**Fructose 1-phosphate**

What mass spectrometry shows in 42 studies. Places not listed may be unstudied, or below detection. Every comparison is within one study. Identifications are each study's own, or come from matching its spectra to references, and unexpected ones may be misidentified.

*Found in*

* liver (Mus musculus)  7 studies
* kidney (Mus musculus)  2 studies
* bone marrow-derived macrophages (Mus musculus)  2 studies
* skeletal muscle (Mus musculus)  2 studies
* blood serum (Mus musculus)  2 studies
* liver (Rattus norvegicus)  2 studies
* blood plasma (Bos taurus)  1 study
* uterine fluid (Bos taurus)  1 study
* cultured cells (Breviolum minutum)  1 study
* cultured cells (Escherichia coli)  1 study
* MDA-MB-468 cells (Homo sapiens)  1 study
* PC-3 cells (Homo sapiens)  1 study
* HepG2 cells (Homo sapiens)  1 study
* K562 cells (Homo sapiens)  1 study
* blood plasma (Homo sapiens)  1 study
* liver (Homo sapiens)  1 study
* UOK262 cells (Homo sapiens)  1 study
* A549 cells (Homo sapiens)  1 study
* A549 cells (Homo sapiens with Rickettsia parkeri)  1 study
* cerebellum (Homo sapiens)  1 study
* inferior temporal gyrus (Homo sapiens)  1 study
* prostate tumor xenograft (Homo sapiens with Mus musculus)  1 study
* multiple myeloma cells (Homo sapiens)  1 study
* lung (Mus musculus)  1 study
* quadriceps muscle (Mus musculus)  1 study
* intestinal organoids (Mus musculus)  1 study
* heart (Mus musculus)  1 study
* podocytes (Mus musculus)  1 study
* heart ventricle (Mus musculus)  1 study
* subcutaneous adipose tissue (Mus musculus)  1 study
* cerebral cortex (Mus musculus)  1 study
* tumor-associated myeloid cells (Mus musculus)  1 study
* fetal brain (Mus musculus)  1 study
* fetal heart (Mus musculus)  1 study
* fetal liver (Mus musculus)  1 study
* placenta (Mus musculus)  1 study
* brown adipose tissue (Mus musculus)  1 study
* hepatopancreas (Palaemon serratus)  1 study
* muscle (Palaemon serratus)  1 study
* nervous gland (Palaemon serratus)  1 study
* gonad (Palaemon serratus)  1 study
* fruit (Phoenix dactylifera)  1 study
* infected red blood cells (Plasmodium falciparum with Homo sapiens)  1 study
* duodenum (Rattus norvegicus)  1 study
* ileum (Rattus norvegicus)  1 study
* heart (Rattus norvegicus)  1 study
* blood serum (Rattus norvegicus)  1 study
* esophageal epithelium (Rattus norvegicus)  1 study
* right atrium (Rattus norvegicus)  1 study
* cultured cells (Saccharomyces cerevisiae)  1 study
* cultured cells (Salmonella enterica)  1 study
* cultured cells (Symbiodinium microadriaticum)  1 study

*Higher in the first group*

* mouse bone marrow-derived macrophages; LPS (24 h) vs untreated, in Nos2 knockout: 3.8-fold (n=5)
* Saccharomyces cerevisiae cells grown in synthetic complete medium; GSH1 deletion vs wild type: 1.9-fold (n=5)
* gonads of adult male Palaemon serratus prawns vs gonads of adult female Palaemon serratus prawns; male vs female gonads: 11-fold (n=10)
* mouse intestinal organoids cultured in IntestiCult medium; 10 mM fructose (24 h) vs control: 7.9-fold (n=3)
* kidney cortex of male Sprague Dawley rats; severe hyperglycemia (streptozotocin diabetes, standard insulin) vs non-diabetic control: 3.1-fold (n=12)
* right atrial tissue of ex vivo Langendorff-perfused rat hearts; insulin pre-perfusion before ischemia and reperfusion vs ischemia and reperfusion without insulin: 3.2-fold (n=3)

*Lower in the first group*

* Salmonella enterica serovar Typhimurium cells grown in M9 minimal medium; ridA knockout vs wild type: 1.8-fold (n=6)
* Breviolum minutum cultures (strain RT2) grown in F/2 medium; antibiotic mix plus Triton X-100 vs untreated: 2.6-fold (n=5)
* kidney cortex of male Sprague Dawley rats; moderate hyperglycemia (intensive insulin) vs severe hyperglycemia (standard insulin) in streptozotocin diabetes: 1.7-fold (n=12)
* liver of adult male C57BL/6J mice; 24 h fasted vs fed, both saline-treated: 3.2-fold (n=4)
* differentiated mouse podocyte cell line cells; Pgc1-alpha overexpression vs Tug1 knockdown alone: 1.7-fold (n=3)
* quadriceps muscle of 6-month-old male DBA/2J-mdx mice; once-weekly prednisone vs vehicle: 8.9-fold (n=3)